# UBR1 (E3 ubiquitin-protein ligase) in Bos taurus

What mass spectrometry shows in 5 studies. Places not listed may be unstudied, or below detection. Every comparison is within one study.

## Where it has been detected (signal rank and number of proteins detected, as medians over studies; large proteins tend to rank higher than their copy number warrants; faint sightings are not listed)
submandibular gland; #1700 of 3100 (1 study)
granulosa cells; #2300 of 4100 (1 study)
arcuate nucleus; #2500 of 4300 (1 study)
kidney; #3000 of 5200 (1 study)
myoblasts; #3000 of 4800 (1 study)